# KHNYN, Protein KHNYN in Homo sapiens

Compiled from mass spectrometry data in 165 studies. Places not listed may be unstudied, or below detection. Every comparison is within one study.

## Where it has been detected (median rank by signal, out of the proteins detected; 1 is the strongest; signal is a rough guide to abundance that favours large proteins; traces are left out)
- NCI-H292 cells; no. 1900 of 6000 (1 study)
- Caco-2 cells; no. 2300 of 5500 (2 studies, 220 to 4400)
- neutrophils; no. 2300 of 5000 (1 study)
- colorectal cancer organoids; no. 2900 of 6300 (2 studies, 2400 to 3500)
- TEX cells; no. 3100 of 6800 (1 study)
- NCI-H1568 cells; no. 3200 of 7200 (1 study)
- urothelial cells; no. 3500 of 7500 (1 study)
- 1321N1 cells; no. 4300 of 11000 (1 study)
- MIA PaCa-2 cells; no. 3300 of 6500 (2 studies, 3200 to 3400)
- KBM-7 cells; no. 3600 of 7500 (1 study)
- blastocyst; no. 3200 of 5800 (1 study)
- NALM-6 cells; no. 3900 of 8100 (1 study)
- EOL-1 cells; no. 3300 of 5900 (1 study)
- LM2 cells; no. 3800 of 7400 (1 study)
- MCF7 and T47D cells; no. 3800 of 7400 (1 study)
- SIG-M5 cells; no. 3400 of 5800 (1 study)
- cancer cell lines; no. 3800 of 7300 (1 study)
- A2780 cells; no. 3900 of 7600 (2 studies, 3500 to 4200)
- LS180 cells; no. 4600 of 11000 (1 study)
- placenta barrier model; no. 3700 of 7000 (1 study)
- HEK293 Flp-In cells; no. 4200 of 8400 (1 study)
- 2-cell embryo; no. 3600 of 6100 (1 study)
- RKO cells; no. 3800 of 7000 (3 studies, 3700 to 3900)
- bronchial epithelial cells (Homo sapiens with Severe acute respiratory syndrome coronavirus 2); no. 3400 of 5400 (1 study)
- D283 Med cells; no. 4500 of 9600 (1 study)
- NCI-H2030 cells; no. 3700 of 6200 (1 study)
- enteroids; no. 3700 of 6300 (1 study)
- RS4;11 cells; no. 3600 of 5800 (1 study)
- mesangial cells; no. 3900 of 6800 (1 study)
- urothelial cells (Homo sapiens with BK polyomavirus); no. 4100 of 7500 (1 study)
- bronchial epithelial cells (Homo sapiens with Severe acute respiratory syndrome-related coronavirus); no. 3500 of 5400 (1 study)
- embryoid bodies; no. 4500 of 8900 (1 study)
- bronchial epithelial cells; no. 3500 of 5500 (1 study)
- colon organoids; no. 4100 of 7500 (1 study)
- intestinal epithelial cell monolayers; no. 3600 of 5500 (1 study)
- NB4 cells; no. 3700 of 6000 (1 study)
- ML-2 cells; no. 3700 of 5800 (1 study)
- MV4-11 cells; no. 3800 of 6000 (3 studies, 1700 to 6000)
- organotypic epidermis; no. 4000 of 6700 (1 study)
- BT-549 cells; no. 4200 of 7500 (1 study)
- germinal vesicle oocytes; no. 3800 of 6000 (1 study)
- patient-derived tumoroids; no. 4000 of 6600 (1 study)
- MM.1S cells; no. 4100 of 7100 (2 studies, 3600 to 4700)
- lentoid bodies; no. 4600 of 8700 (1 study)
- iPSC-derived macrophages; no. 4700 of 9100 (1 study)
- foreskin fibroblasts; no. 4700 of 8800 (1 study)
- RC-K8 cells; no. 4400 of 7800 (1 study)
- A375 cells; no. 4600 of 8600 (2 studies, 4100 to 5200)
- ME-1 cells; no. 3800 of 5800 (1 study)
- HepG2 cells; no. 4500 of 8000 (10 studies, middle half 4300 to 4700)
- Kasumi-1 cells; no. 3900 of 5900 (1 study)
- THP-1 macrophages; no. 4300 of 7100 (1 study)
- LS174T cells; no. 3900 of 6000 (1 study)
- KG-1 cells; no. 4000 of 6000 (1 study)
- SET-2 cells; no. 3900 of 5900 (1 study)
- HFFF-TERT fibroblasts (Homo sapiens with human cytomegalovirus); no. 3900 of 5800 (1 study)
- renal proximal tubular epithelial cells; no. 4500 of 7500 (1 study)
- renal proximal tubular epithelial cells (Homo sapiens with BK polyomavirus); no. 4500 of 7500 (1 study)
- UT-7 cells; no. 4000 of 5900 (1 study)
- MM6 cells; no. 4000 of 5900 (1 study)
- jejunal enteroids; no. 4300 of 6700 (1 study)
- embryonic stem cells; no. 5000 of 9200 (2 studies, 4800 to 5200)
- K562 cells; no. 4600 of 7800 (2 studies, 4600 to 4700)
- esophagus; no. 4100 of 6000 (1 study)
- T-ALL cells; no. 4600 of 7500 (1 study)
- SK-MEL-28 cells; no. 5500 of 11000 (1 study)
- U2OS cells; no. 4800 of 8000 (4 studies, 3400 to 6800)
- A549 cells (Homo sapiens with Influenza A virus); no. 5000 of 8800 (2 studies, 4500 to 5500)
- A549 cells (Homo sapiens with Simian adenovirus Y25 with Severe acute respiratory syndrome coronavirus 2); no. 4300 of 6400 (1 study)
- iPSC-derived neural cells; no. 4800 of 8300 (1 study)
- mesenchymal stem cells; no. 4200 of 6300 (1 study)
- KG-1a cells; no. 4200 of 6000 (1 study)
- BT-474 cells; no. 4800 of 7700 (2 studies, 3600 to 5900)
- NCI-H929 cells; no. 5000 of 8500 (1 study)
- Ewing sarcoma cells; no. 4600 of 7300 (1 study)
- K029A cells; no. 4400 of 6600 (1 study)
- colon goblet cells; no. 4500 of 6800 (1 study)
- NCI-H660 cells; no. 5400 of 9500 (1 study)
- lung; no. 5500 of 9800 (2 studies, 5100 to 5800)
- 1BR3-hTERT cells; no. 4800 of 7400 (1 study)
- A549 cells; no. 4900 of 8000 (7 studies, 3600 to 5500)
- MCF7 cells; no. 4700 of 7200 (4 studies, 3100 to 5400)
- skin organoid epidermis; no. 4700 of 7100 (1 study)
- 22Rv1 cells; no. 4800 of 7300 (1 study)
- iPSC-derived endothelial cells; no. 4600 of 6700 (1 study)
- Huh7 cells; no. 5700 of 10000 (2 studies, 5600 to 5700)
- HEK293T cells; no. 5100 of 8300 (6 studies, 3900 to 6600)
- LS1034 cells; no. 5000 of 7900 (1 study)
- HEK293 cells; no. 5000 of 8100 (6 studies, 3900 to 6000)
- HCT116 cells; no. 5600 of 9900 (2 studies, 5400 to 5800)
- SEM cells; no. 5100 of 8100 (1 study)
- Jurkat cells; no. 5000 of 7600 (4 studies, 4600 to 6000)
- NCI-H1975 cells; no. 5100 of 7900 (1 study)
- transplanted colon organoids; no. 4700 of 6700 (1 study)
- blood outgrowth endothelial cells; no. 5200 of 8300 (1 study)
- LX-2 cells; no. 4900 of 7300 (2 studies, 4800 to 5000)
- JJN-3 cells; no. 5300 of 8400 (1 study)
- OCI-Ly1 cells; no. 5100 of 7900 (1 study)
- MDA-MB-231 cells; no. 5100 of 8000 (4 studies, 2500 to 6200)
- mobilized peripheral blood CD34+ cells; no. 5300 of 8300 (1 study)
- SK-MEL-147 cells; no. 5200 of 8000 (1 study)
- A431 cells; no. 5200 of 7900 (1 study)
- GSC456 glioblastoma stem cells; no. 4900 of 7000 (1 study)
- SNU-C5 cells; no. 5200 of 8000 (1 study)
- SH-SY5Y cells; no. 5400 of 8600 (8 studies, middle half 4900 to 5800)
- PC-3 cells; no. 5600 of 9000 (1 study)
- THP-1 macrophages (Homo sapiens with Vaccinia virus); no. 5000 of 7200 (1 study)
- lymphoma cell lines; no. 5700 of 9100 (1 study)
- microglia; no. 5000 of 7200 (1 study)
- SK-MEL-2 cells; no. 5300 of 8000 (1 study)
- LP-1 cells; no. 5400 of 8100 (1 study)
- BT-20 cells; no. 5400 of 8100 (1 study)
- MEL202 R625G-DEG cells; no. 5300 of 7900 (1 study)
- Merkel cell carcinoma xenograft tumor (Homo sapiens with Mus musculus); no. 6200 of 11000 (1 study)
- induced pluripotent stem cells; no. 5700 of 8800 (2 studies, 5600 to 5800)
- SNU-C5 cells (Homo sapiens with Escherichia coli); no. 5800 of 9100 (1 study)
- HAP1 cells; no. 5400 of 7900 (2 studies, 4900 to 6000)
- leukemic stem/progenitor cells; no. 5400 of 7800 (1 study)
- LPS141 cells; no. 5600 of 8200 (1 study)
- kidney tubular epithelial cells; no. 6000 of 9200 (1 study)
- lung endothelial cells; no. 5800 of 8500 (1 study)
- prostate cancer cells; no. 6200 of 9600 (1 study)
- OPM-2 cells; no. 5700 of 8100 (1 study)
- cardiac endothelial cells; no. 5800 of 8400 (1 study)
- LNCaP cells; no. 6000 of 8800 (1 study)
- PSN1 cells; no. 6000 of 8900 (1 study)
- HUVEC; no. 5900 of 8500 (3 studies, 4500 to 6200)
- Mast97 cells; no. 6100 of 8700 (1 study)
- HT-29 cells; no. 6300 of 9100 (3 studies, 4000 to 6700)
- MDA-MB-468 cells; no. 6800 of 11000 (1 study)
- iPSC-derived cardiomyocytes; no. 7000 of 11000 (1 study)

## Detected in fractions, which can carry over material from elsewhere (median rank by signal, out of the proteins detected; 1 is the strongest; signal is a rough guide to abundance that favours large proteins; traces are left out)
- MCF-12F cells, mitochondria; no. 360 of 2100 (1 study)

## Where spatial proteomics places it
- cytosol; NCI-H1568 cells, NCI-H2009 cells, SGBS preadipocytes
- nucleus; U2OS cells, CFBE41o- cells

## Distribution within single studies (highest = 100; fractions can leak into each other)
- HCC70 cells 100, LCC2 cells 98, MCF7 cells 89, HCC1954 cells 74, down to HCC1187 cells 49
- SUM185PE cells 100, MDA-MB-231 cells 39, HCC1937 cells 38, BT-549 cells 37, down to HCC1599 cells 27
- SK-MEL-3 cells 100, SH-4 cells 98, RPMI-7951 cells 93, G-361 cells 40, down to A375 cells 34
- COG-LL-402h cells 100, MHH-CALL-3 cells 91, COG-LL-319h cells 85, KOPN-8 cells 80, down to MOLT-13 cells 35
- NCI-H2030 cells 100, MCF7 cells 62, K562 cells 42, Jurkat cells 41, down to BLM cells 23

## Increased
- human A431 epidermoid carcinoma cells | gefitinib (48 h) vs untreated, both with BCL6 siRNA | 1.3-fold (n=3)
- extracellular vesicles isolated from human amniotic fluid | term vs second trimester gestation | 1.6-fold (n=6)
- human HCT116 cells with auxin-inducible degron-tagged UPF1 | auxin-induced UPF1 depletion (24 h) vs DMSO | 1.7-fold (n=4)
- human HEK293T cells | chronic heat stress 39 °C for 1 day vs 37 °C, Hsp90β knockout | 1.7-fold (n=3)
- human HEK293T cells | chronic heat stress 39 °C for 4 days vs 37 °C, Hsp90β knockout | 1.6-fold (n=3)
- human HFFF-TERT fibroblasts | MG132 (from 2 h after infection) vs no MG132, in vaccinia virus infection at 12 h | 1.6-fold (n=3)
- H9 human embryonic stem cells differentiating into induced neurons by NGN2 induction | day 1 vs day 0 of neuronal differentiation | 1.6-fold (n=2)
- H9 human embryonic stem cells differentiating into induced neurons by NGN2 induction | day 2 vs day 0 of neuronal differentiation | 2.1-fold (n=2)
- H9 human embryonic stem cells differentiating into induced neurons by NGN2 induction | day 4 vs day 0 of neuronal differentiation | 2.5-fold (n=2)
- H9 human embryonic stem cells differentiating into induced neurons by NGN2 induction | day 6 vs day 0 of neuronal differentiation | 2.5-fold (n=2); this study has 3 more such comparisons
- human induced pluripotent stem cells differentiated into keratinocytes in culture | day 17 of differentiation vs day 0 | 2.8-fold (n=5)
- human KOLF2.1J iPSCs differentiated into neurons in culture | day 3 of neuronal differentiation vs undifferentiated iPSCs | 2-fold (n=5)
- human K029A melanoma cells | chronic BRAF-inhibitor resistant vs parental, both DMSO-treated | 1.4-fold (n=3)
- lysosomes isolated by Lyso-IP from human K562 CRISPRi cells (total lysosomal extract) | ATP6V1E1 knockdown vs non-targeting control | 1.3-fold (n=3)
- human MCF10A cells | TGF-β1 (10 days) vs untreated | 1.3-fold (n=2)
- human MCF7 breast cancer cells | long-term estrogen-deprived (LTED) cells in their own estrogen-free medium vs parental cells in normal medium | 2.2-fold (n=3)
- human MCF7 breast cancer cells | tamoxifen-resistant (TAMR) cells with 4-hydroxytamoxifen vs parental cells in normal medium | 1.7-fold (n=3)
- human MCF7 breast cancer cells | long-term estrogen deprivation vs parental regular medium | 1.6-fold (n=3)
- human ReNcell neural stem cells differentiated into neurons | day 3 vs day 0 of neuronal induction, 2D culture | 1.7-fold (n=2)
- human SEM B-cell acute lymphoblastic leukemia cells carrying an auxin-inducible degron on CTCF | CTCF degradation by IAA (48 h) vs untreated | 1.3-fold (n=3)
- human SH-SY5Y neuroblastoma cells | differentiated vs undifferentiated, wild type | 1.7-fold (n=3)
- human SW1222 colorectal cancer cells | hypoxia vs normoxia, both at pH 6.4 | 2.2-fold (n=3)
- human SW1222 colorectal cancer cells | acidic pH 6.4 vs pH 7.4, both in hypoxia | 1.6-fold (n=3)
- human naive pluripotent stem cells differentiated in 2D culture toward trophectoderm | 2% DMSO vs N2B27 medium without DMSO | 1.9-fold

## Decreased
- human A375 melanoma cells | CR-1-31-B (10 nM, 36 h) vs DMSO | quantified only in A375 DMSO (n=4)
- human Caco-2 cells | TNFa-mix vs untreated | 1.8-fold (n=6)
- human Calu-3 lung adenocarcinoma cells | ancestral SARS-CoV-2 (3 days) vs not infected | 1.3-fold (n=3)
- human HEK293T cells | MG132 vs DMSO in complete medium | 1.6-fold (n=4)
- human HEK293T cells | MG132 vs DMSO in cysteine-free medium | 1.8-fold (n=4)
- human HFFF-TERT fibroblasts | vaccinia virus 8 h vs 18 h mock | 1.4-fold (n=3)
- human HFFF-TERT fibroblasts | vaccinia virus 18 h vs 18 h mock | 1.4-fold (n=3)
- human iPSC-derived cardiomyocytes | day 60 vs day 5 of maturation, cTnC D65A mutant | 6.1-fold (n=3)
- human jejunal enteroids derived from adult stem cells | apical-out suspension culture vs Matrigel culture, both in differentiation medium for 6 days | 2.3-fold (n=4)
- human NCI-H1944 lung adenocarcinoma cells | IFN-γ (24 h) vs no IFN-γ, both with negative control siRNA | 1.5-fold (n=3)
- human NCI-H1944 lung adenocarcinoma cells | IFN-γ (24 h) vs no IFN-γ, both with PTP4A1 siRNA | 1.6-fold (n=3)
- human PANC-1 pancreatic cancer cells | PRLX-93936 (500 nM, 10 h) vs DMSO | 1.9-fold (n=3)
- PMA-differentiated human THP-1 macrophages | MVA infection (4 h) vs mock-infected (4 h) | 1.4-fold (n=2)
- PMA-differentiated human THP-1 macrophages | MVA infection (12 h) vs mock-infected (12 h) | 1.7-fold (n=2)
- PMA-differentiated human THP-1 macrophages | MVA infection with cytosine arabinoside (12 h) vs mock-infected (12 h) | 1.6-fold (n=2)

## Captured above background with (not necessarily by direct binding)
- BirA*-FLAG bait BioID streptavidin pull-downs from human Flp-In T-REx 293 cells | Kir2.1 Δ314-315 mutant BioID vs transmembrane control BioID | quantified only in Kir2.1 mutant (n=3)
- Af1521 macrodomain pull-downs from human HEK293T cells expressing YFP-PARP14 vs empty control-bead pull-downs from human HEK293T cells expressing YFP-PARP14 | Af1521 beads vs empty beads, with wild-type PARP14 expressed | quantified only in WT Af1521 (n=5, technical repeats)
- Af1521 macrodomain pull-downs from human HEK293T cells expressing YFP-PARP14 vs empty control-bead pull-downs from human HEK293T cells expressing YFP-PARP14 | Af1521 beads vs empty beads, with macrodomain 1 mutant PARP14 expressed | quantified only in MD1 Af1521 (n=5, technical repeats)
- streptavidin pull-downs of APEX2-labelled proteins from human HEK293T cells expressing APEX2 fusion constructs | wild-type ZFP36L1-APEX2 pull-down vs GFP-APEX2 control | 3.4-fold (n=3)

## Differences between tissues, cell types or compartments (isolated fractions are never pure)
- Homo sapiens CD4+ T cells | nucleus vs cytosol, resting cells | 2.6-fold lower (n=3)
- Homo sapiens CD4+ T cells | membrane/organelle fraction vs cytosol, resting cells | 1.9-fold lower (n=3)
- Homo sapiens | HepG2 cells vs PH5CH hepatocytes | 7.3-fold higher (n=3)
- extracellular vesicles from conditioned medium of human Jurkat cells | 100,000 g pellet vs 10,000 g pellet | 1.8-fold higher (n=3)

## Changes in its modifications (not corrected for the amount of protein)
- S10 phosphorylation (O15037): FACS-sorted erythroid cells from in vitro differentiation of human CD34+ hematopoietic stem and progenitor cells | orthochromatic stage vs polychromatophilic stage | 2-fold higher (n=4)
- S10 phosphorylation (O15037): human NCI-H358 lung cancer cells | MRTX1257 (24 h) vs DMSO | 1.3-fold higher (n=4)
- S10 phosphorylation (O15037): human OVCAR-8 ovarian cancer cells | brigatinib (2.5 µM, 24 h) vs untreated | 1.6-fold higher (n=3)
- S10 phosphorylation (O15037): human pancreatic islets from an organ donor | GLP-1 (100 nM) vs buffer with 10 mM glucose | 1.8-fold lower (n=4)
- S10 phosphorylation (O15037): human retinal pigment epithelial cells | okadaic acid vs untreated | 1.4-fold lower (n=3)
- S10 phosphorylation (O15037): human pluripotent stem cells differentiating into cerebral organoids | 8 days vs 0 min of differentiation | 1.6-fold higher (n=4)
- S291 phosphorylation (O15037): human BL-2 Burkitt lymphoma cells | 30 min anti-IgM stimulation vs unstimulated, both with DMSO solvent | 1.3-fold higher (n=2)
- S291 phosphorylation (O15037): human ML-1 cells | 10% serum (10 min) vs untreated | 1.9-fold higher (n=4)
- S342 phosphorylation (O15037): human BL-2 Burkitt lymphoma cells | 30 min anti-IgM stimulation vs unstimulated, both with DMSO solvent | 1.6-fold higher (n=2)
- S342 phosphorylation (O15037): human retinal pigment epithelial cells | okadaic acid vs untreated | 2.9-fold higher (n=3)
- S353 and/or S359 phosphorylation (O15037): human DLD-1 cells | 10% serum (10 min) vs untreated | 2.7-fold lower (n=4)
- S353 and/or S359 phosphorylation (O15037): human HaCaT cells | 10% serum (10 min) vs untreated | 2.3-fold lower (n=4)
- S353 and/or S359 phosphorylation (O15037): human ML-1 cells | 10% serum (10 min) vs untreated | 1.8-fold lower (n=4)